**Vps13a, Vacuolar protein sorting 13 homolog A, Rattus norvegicus**

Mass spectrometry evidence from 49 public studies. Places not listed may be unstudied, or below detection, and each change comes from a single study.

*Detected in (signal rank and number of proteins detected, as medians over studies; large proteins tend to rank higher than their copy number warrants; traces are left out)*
spermatids — no. 120 of 4200 (1 study)
spermatocytes — no. 140 of 4300 (1 study)
neurointermediate lobe of pituitary — no. 330 of 7400 (2 studies, 310 to 350)
INS-1E cells — no. 1100 of 10000 (1 study)
Sertoli cells — no. 790 of 4400 (1 study)
frontal cortex — no. 940 of 5800 (2 studies, 740 to 1100)
testis — no. 960 of 4400 (2 studies, 700 to 1200)
R28 cells — no. 960 of 4200 (1 study)
blood — no. 570 of 1400 (1 study)
medial prefrontal cortex — no. 1200 of 4500 (1 study)
left ventricle — no. 1400 of 5400 (1 study)
right atrium — no. 1500 of 5700 (1 study)
hippocampus — no. 1500 of 5600 (5 studies, 860 to 2600)
left atrium — no. 1600 of 5600 (1 study)
liver — no. 1300 of 3700 (3 studies, 710 to 2500)
right ventricle — no. 1500 of 5300 (1 study)
prostate — no. 1400 of 3900 (1 study)
cultured neuronal cells — no. 1900 of 6300 (1 study)
spinal cord — no. 2100 of 6700 (2 studies, 1700 to 2400)
heart left ventricle — no. 1500 of 3300 (4 studies, 720 to 2400)
trigeminal ganglion — no. 1900 of 4800 (1 study)
INS-1 cells — no. 2000 of 5000 (1 study)
kidney — no. 2500 of 7300 (3 studies, 2000 to 3700)
cerebellum molecular layer — no. 2200 of 5100 (1 study)
cerebellar white matter — no. 2300 of 4900 (1 study)
medial amygdala — no. 2300 of 4500 (1 study)
heart — no. 2400 of 4600 (5 studies, 700 to 3000)
primitive heart tube — no. 3100 of 7100 (1 study)
kidney tubules — no. 2900 of 5900 (1 study)
cerebral cortex — no. 2400 of 3900 (1 study)
lung — no. 3400 of 7600 (2 studies, 2600 to 4100)
neocortex — no. 2300 of 3300 (1 study)
submandibular gland — no. 2700 of 4700 (1 study)
cardiomyocytes — no. 3000 of 5500 (1 study)
nucleus accumbens — no. 3100 of 5900 (2 studies, 3000 to 3200)
brain — no. 2700 of 3900 (3 studies, 2100 to 3100)
bone marrow mesenchymal stromal cells — no. 4100 of 7300 (1 study)
heart primordium — no. 4200 of 7200 (1 study)
glomerulus — no. 4000 of 6200 (1 study)
NR8383 cells — no. 4100 of 6000 (1 study)

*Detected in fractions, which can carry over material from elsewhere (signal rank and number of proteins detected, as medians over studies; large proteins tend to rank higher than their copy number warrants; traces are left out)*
L6 myoblasts, membranes — no. 790 of 6200 (1 study)
frontal cortex, synaptosomes — no. 850 of 6700 (1 study)
INS-1E cells, membranes — no. 1100 of 9300 (1 study)
INS-1E cells, cytoplasm — no. 1100 of 6800 (1 study)
INS-1E cells, nucleus — no. 1400 of 9300 (1 study)

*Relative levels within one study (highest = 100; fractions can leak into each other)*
testis 100, kidney 26, lung 16, skeletal muscle 14

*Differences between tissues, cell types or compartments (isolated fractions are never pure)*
tubules vs glomeruli, after ex vivo perifusion, in Rattus norvegicus: 2.4× higher (n=3)
lung vs kidney, in Rattus norvegicus: 1.7× lower (n=4)
leg muscle vs kidney, in Rattus norvegicus: 1.7× lower (n=4)
testis vs kidney, in Rattus norvegicus: 3.9× higher (n=4)